## efp – elongation factor P in Vibrio parahaemolyticus

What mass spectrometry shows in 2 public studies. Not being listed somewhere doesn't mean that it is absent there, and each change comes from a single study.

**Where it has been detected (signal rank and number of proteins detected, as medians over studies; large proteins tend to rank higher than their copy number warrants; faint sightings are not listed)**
biofilm [no. 200 of 1600 (1 study)]
cultured cells [no. 250 of 2200 (1 study)]

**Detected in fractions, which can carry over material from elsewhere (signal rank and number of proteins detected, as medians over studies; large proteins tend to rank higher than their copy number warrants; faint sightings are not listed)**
cultured cells, culture medium [no. 320 of 1200 (1 study)]